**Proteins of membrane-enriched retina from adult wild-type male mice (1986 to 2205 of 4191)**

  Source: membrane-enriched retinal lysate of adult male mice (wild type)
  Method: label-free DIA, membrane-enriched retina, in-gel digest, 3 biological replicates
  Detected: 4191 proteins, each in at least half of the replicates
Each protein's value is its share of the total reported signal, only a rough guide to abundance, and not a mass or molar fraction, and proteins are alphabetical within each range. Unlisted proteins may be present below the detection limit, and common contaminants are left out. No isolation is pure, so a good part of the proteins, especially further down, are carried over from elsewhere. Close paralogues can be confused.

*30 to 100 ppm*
  Abcb10 [Q9JI39]: usual location: mitochondrion
  Abcc1 [O35379]: usual location: cell membrane and basolateral cell membrane
  Actn1 [Q7TPR4]: usual location: cytoplasm and cytoskeleton
  Actr10 [Q9QZB7]: usual location: cytoplasm and cytoskeleton
  Adgrl1 [Q80TR1]: usual location: cell membrane and cell projection
  Adgrl2 [Q8JZZ7]: usual location: postsynaptic cell membrane
  Agap1 [Q8BXK8]: usual location: cytoplasm
  Aimp1 [P31230]: usual location: nucleus and cytoplasm
  Aipl1 [Q924K1]: usual location: cytoplasm and nucleus
  Ak1 [Q9R0Y5]: usual location: cytoplasm
  Akr7a2 [Q8CG76]: usual location: mitochondrion and Golgi
  Als2 [Q920R0]
  Amt [Q8CFA2]: usual location: mitochondrion
  Ap1m1 [P35585]: usual location: Golgi and cytoplasmic vesicle
  Appl2 [Q8K3G9]: usual location: early endosome membrane and nucleus
  Aqp4 [P55088]: usual location: cell membrane and basolateral cell membrane
  Araf [P04627]
  Arfip1 [G5E8V9]: usual location: Golgi
  Arg1 [Q61176]: usual location: cytoplasm and cytoplasmic granule
  Atp1a4 [Q9WV27]: usual location: cell membrane
  Atp4a [Q64436]: usual location: apical cell membrane
  Bckdk [O55028]: usual location: mitochondrion
  Bcs1l [Q9CZP5]: usual location: mitochondrion
  Calcoco1 [Q8CGU1]: usual location: cytoplasm and nucleus
  Cars2 [Q8BYM8]: usual location: mitochondrion
  Cc2d2a [Q8CFW7]: usual location: cytoplasm and cytoskeleton
  Ccdc177 [Q3UHB8]
  Ccdc47 [Q9D024]: usual location: endoplasmic reticulum and rough endoplasmic reticulum membrane
  Cdc40 [Q9DC48]: usual location: nucleus
  Cdh4 [P39038]: usual location: cell membrane
  Cep290 [Q6A078]: usual location: cytoplasm and cytoskeleton
  Cerk [Q8K4Q7]: usual location: cytoplasm and cell membrane
  Cherp [Q8CGZ0]: usual location: cytoplasm and perinuclear region
  Clpp [O88696]: usual location: mitochondrion
  Clybl [Q8R4N0]: usual location: mitochondrion
  Cmtm4 [Q8CJ61]: usual location: membrane
  Cnnm2 [Q3TWN3]: usual location: cell membrane
  Cnpy2 [Q9QXT0]: usual location: endoplasmic reticulum
  Coasy [Q9DBL7]: usual location: cytoplasm and mitochondrion
  Cog7 [Q3UM29]: usual location: Golgi
  Colgalt1 [Q8K297]: usual location: endoplasmic reticulum
  Cotl1 [Q9CQI6]: usual location: cytoplasm and cytoskeleton
  Cox4i2 [Q91W29]: usual location: mitochondrion
  Cplx4 [Q80WM3]: usual location: synapse and cell membrane
  Crb2 [Q80YA8]: usual location: apical cell membrane
  Crk [Q64010]: usual location: cytoplasm and cell membrane
  Crnkl1 [P63154]: usual location: nucleus
  Cstf1 [Q99LC2]: usual location: nucleus
  Ctnnbl1 [Q9CWL8]: usual location: nucleus
  Ctsb [P10605]: usual location: lysosome and melanosome
  Cul1 [Q9WTX6]
  Cycs [P62897]: usual location: mitochondrion
  Cyp51a1 [Q8K0C4]: usual location: endoplasmic reticulum and microsome membrane
  Dclk1 [Q9JLM8]
  Dclk2 [Q6PGN3]: usual location: cytoplasm and cytoskeleton
  Dhrs4 [Q99LB2]: usual location: peroxisome
  Dhrs7b [Q99J47]: usual location: endoplasmic reticulum
  Dhx8 [A2A4P0]: usual location: nucleus
  Dmwd [Q08274]: usual location: cytoplasm and nucleus
  Dnaja2 [Q9QYJ0]: usual location: membrane
  Dnajc3 [Q91YW3]: usual location: endoplasmic reticulum
  Dock3 [Q8CIQ7]: usual location: cytoplasm
  Drg1 [P32233]: usual location: nucleus and cytoplasm
  Eea1 [Q8BL66]: usual location: cytoplasm and early endosome membrane
  Efl1 [Q8C0D5]
  Eif3g [Q9Z1D1]: usual location: cytoplasm and nucleus
  Eif3m [Q99JX4]: usual location: cytoplasm
  Eif4h [Q9WUK2]: usual location: cytoplasm and perinuclear region
  Eml3 [Q8VC03]: usual location: cytoplasm and cytoskeleton
  Ephx2 [P34914]: usual location: cytoplasm and peroxisome
  Erap1 [Q9EQH2]: usual location: endoplasmic reticulum
  Exosc9 [Q9JHI7]: usual location: cytoplasm and nucleus
  Fam234a [Q8C0Z1]: usual location: membrane
  Fcsk [Q7TMC8]
  Gak [Q99KY4]: usual location: cytoplasm and perinuclear region
  Gap43 [P06837]: usual location: cell membrane and cell projection
  Gdpd5 [Q640M6]: usual location: endomembrane system and cytoplasm
  Ggt1 [Q60928]: usual location: cell membrane
  Git1 [Q68FF6]: usual location: cytoplasm and presynapse
  Gpr158 [Q8C419]: usual location: cell membrane and postsynaptic cell membrane
  Gramd1b [Q80TI0]: usual location: endoplasmic reticulum and cell membrane
  Grk2 [Q99MK8]: usual location: cytoplasm and cell membrane
  Hars1 [Q61035]: usual location: cytoplasm
  Heph [Q9Z0Z4]: usual location: basolateral cell membrane
  Hook3 [Q8BUK6]: usual location: cytoplasm and cytoskeleton
  Hsdl2 [Q2TPA8]: usual location: peroxisome and mitochondrion
  Hspa13 [Q8BM72]: usual location: microsome and endoplasmic reticulum
  Il6st [Q00560]: usual location: cell membrane
  Impact [O55091]: usual location: cytoplasm
  Inpp5a [Q7TNC9]: usual location: cell membrane and cell projection
  Ist1 [Q9CX00]: usual location: cytoplasmic vesicle and cytoplasm
  Itsn2 [Q9Z0R6]: usual location: cytoplasm
  Kcnj13 [P86046]: usual location: membrane and cell membrane
  Kctd12 [Q6WVG3]: usual location: presynaptic cell membrane and postsynaptic cell membrane
  Kdsr [Q6GV12]: usual location: endoplasmic reticulum
  Kif1a [P33173]: usual location: cytoplasm and cytoskeleton
  Klc3 [Q91W40]: usual location: cytoplasm and cytoskeleton
  Lamp1 [P11438]: usual location: lysosome and endosome membrane
  Larp7 [Q05CL8]: usual location: nucleus and nucleoplasm
  Lifr [P42703]: usual location: cell membrane and secreted
  Lipe [P54310]: usual location: cell membrane and membrane
  Lmnb2 [P21619]: usual location: nucleus
  Lrba [Q9ESE1]: usual location: cell membrane and endoplasmic reticulum
  Lrfn2 [Q80TG9]: usual location: membrane and synapse
  Lrit2 [Q6PFC5]: usual location: membrane
  Lrpap1 [P55302]: usual location: rough endoplasmic reticulum lumen and endoplasmic reticulum
  Lrrc57 [Q9D1G5]: usual location: membrane
  Lrrc8a [Q80WG5]: usual location: cell membrane and lysosome
  Lss [Q8BLN5]: usual location: endoplasmic reticulum
  Maip1 [Q8BHE8]: usual location: mitochondrion
  Man2c1 [Q91W89]: usual location: cytoplasm
  Maob [Q8BW75]: usual location: mitochondrion
  Mboat7 [Q8CHK3]: usual location: endoplasmic reticulum
  Mcam [Q8R2Y2]: usual location: membrane
  Memo1 [Q91VH6]
  Mepce [Q8K3A9]: usual location: nucleus
  Mgst3 [Q9CPU4]: usual location: mitochondrion
  Miga2 [Q8BK03]: usual location: mitochondrion
  Mindy2 [Q6PDI6]
  Mlycd [Q99J39]: usual location: cytoplasm and mitochondrion
  Mrps30 [Q9D0G0]: usual location: mitochondrion
  Mrps34 [Q9JIK9]: usual location: mitochondrion
  Mta2 [Q9R190]: usual location: nucleus
  Mtnd4 [P03911]: usual location: mitochondrion
  Mycbp2 [Q7TPH6]: usual location: nucleus and cell projection
  Mydgf [Q9CPT4]: usual location: secreted and endoplasmic reticulum
  Myo1b [P46735]
  Myo1c [Q9WTI7]: usual location: cytoplasm and nucleus
  Nap1l1 [P28656]: usual location: nucleus and cytoplasm
  Nbea [Q9EPN1]: usual location: membrane and endomembrane system
  Ncoa1 [P70365]: usual location: nucleus
  Ndufa7 [Q9Z1P6]: usual location: mitochondrion
  Ndufb7 [Q9CR61]: usual location: mitochondrion
  Ndufs6 [P52503]: usual location: mitochondrion
  Nfs1 [Q9Z1J3]: usual location: mitochondrion
  Ngfr [Q9Z0W1]: usual location: cell membrane and cytoplasm
  Niban1 [Q3UW53]: usual location: cytoplasm and membrane
  Nipsnap3b [Q9CQE1]: usual location: cytoplasm and cytosol
  Nphp4 [P59240]: usual location: cytoplasm and cytoskeleton
  Nrxn2 [E9Q7X7]: usual location: presynaptic cell membrane
  Numbl [O08919]: usual location: cytoplasm
  Oga [Q9EQQ9]: usual location: cytoplasm and nucleus
  Pag1 [Q3U1F9]: usual location: cell membrane
  Pak2 [Q8CIN4]: usual location: cytoplasm and nucleus
  Paqr4 [Q9JJE4]: usual location: Golgi
  Pde12 [Q3TIU4]: usual location: mitochondrion
  Pde6d [O55057]: usual location: cytoplasm and cytosol
  Pdk1 [Q8BFP9]: usual location: mitochondrion
  Pdzd8 [B9EJ80]: usual location: endoplasmic reticulum
  Pex14 [Q9R0A0]: usual location: peroxisome
  Pgs1 [Q8BHF7]: usual location: mitochondrion
  Phf24 [Q80TL4]
  Phgdh [Q61753]
  Pip4k2c [Q91XU3]: usual location: endoplasmic reticulum and cytoplasm
  Plaa [P27612]: usual location: nucleus and cytoplasm
  Plcd1 [Q8R3B1]
  Plekha6 [Q7TQG1]
  Ppme1 [Q8BVQ5]
  Ppp2r2a [Q6P1F6]
  Ppp6c [Q9CQR6]: usual location: mitochondrion and cytoplasm
  Pqbp1 [Q91VJ5]: usual location: nucleus and cytoplasmic granule
  Prickle2 [Q80Y24]: usual location: nucleus
  Prkaa1 [Q5EG47]: usual location: cytoplasm and nucleus
  Prrc2b [Q7TPM1]
  Psmf1 [Q8BHL8]: usual location: cytoplasm and endoplasmic reticulum
  Ptgfrn [Q9WV91]: usual location: endoplasmic reticulum and Golgi
  Ptpn9 [O35239]: usual location: cytoplasm
  Rab28 [Q99KL7]: usual location: cell membrane and cytoplasm
  Ranbp9 [P69566]: usual location: cytoplasm and cell membrane
  Rasa3 [Q60790]
  Rbm22 [Q8BHS3]: usual location: nucleus and cytoplasm
  Rbm4b [Q8VE92]: usual location: nucleus and nucleolus
  Rdh10 [Q8VCH7]: usual location: microsome membrane and endoplasmic reticulum
  Reln [Q60841]: usual location: secreted and extracellular space
  Retreg3 [Q9CQV4]: usual location: endoplasmic reticulum
  Rida [P52760]: usual location: cytoplasm and nucleus
  Rnf213 [E9Q555]: usual location: cytoplasm and cytosol
  Safb2 [Q80YR5]: usual location: cytoplasm and nucleus
  Sardh [Q99LB7]: usual location: mitochondrion
  Sbf1 [Q6ZPE2]: usual location: cytoplasm and perinuclear region
  Scg2 [Q03517]: usual location: secreted
  Sec13 [Q9D1M0]: usual location: cytoplasmic vesicle and copii-coated vesicle membrane
  Sec63 [Q8VHE0]: usual location: endoplasmic reticulum
  Septin9 [Q80UG5]: usual location: cytoplasm and cytoskeleton
  Serpinh1 [P19324]: usual location: endoplasmic reticulum
  Sf3b6 [P59708]: usual location: nucleus
  Skp1 [Q9WTX5]
  Slc25a16 [Q8C0K5]: usual location: mitochondrion
  Slc6a20a [Q8VDB9]: usual location: apical cell membrane
  Slc8a2 [Q8K596]: usual location: cell membrane and basolateral cell membrane
  Smap1 [Q91VZ6]: usual location: cell membrane
  Sort1 [Q6PHU5]: usual location: Golgi and endosome membrane
  Spon1 [Q8VCC9]: usual location: secreted and extracellular space
  Srbd1 [Q497V5]
  Srgap3 [Q812A2]
  Stim1 [P70302]: usual location: cell membrane and endoplasmic reticulum
  Syn3 [Q8JZP2]: usual location: cytoplasmic vesicle and secretory vesicle
  Tbc1d17 [Q8BYH7]: usual location: cytoplasmic vesicle and autophagosome
  Tbl2 [Q9R099]
  Tjp1 [P39447]: usual location: cell membrane and cell junction
  Tln1 [P26039]: usual location: cell projection and ruffle membrane
  Tomm40 [Q9QYA2]: usual location: mitochondrion
  Top1 [Q04750]: usual location: nucleus and nucleolus
  Top3b [Q9Z321]
  Tpm3 [P21107]: usual location: cytoplasm and cytoskeleton
  Trappc3 [O55013]: usual location: Golgi and endoplasmic reticulum
  Trpm1 [Q2TV84]: usual location: cell membrane and endoplasmic reticulum
  Ttll12 [Q3UDE2]: usual location: cytoplasm and midbody
  Tulp1 [Q9Z273]: usual location: cytoplasm and cell membrane
  Txnrd2 [Q9JLT4]: usual location: mitochondrion
  Ubxn4 [Q8VCH8]: usual location: endoplasmic reticulum and nucleus
  Vps4a [Q8VEJ9]: usual location: late endosome membrane and midbody
  Wasf3 [Q8VHI6]: usual location: cytoplasm and cytoskeleton
  Wdr6 [Q99ME2]: usual location: cytoplasm
  Wnk1 [P83741]: usual location: cytoplasm and nucleus
  Wrnip1 [Q91XU0]: usual location: nucleus and cytoplasm
  Xpnpep3 [B7ZMP1]: usual location: mitochondrion and cytoplasm
  Zc3h15 [Q3TIV5]: usual location: cytoplasm and nucleus
  Zc3h4 [Q6ZPZ3]: usual location: chromosome
  Zmpste24 [Q80W54]: usual location: endoplasmic reticulum and nucleus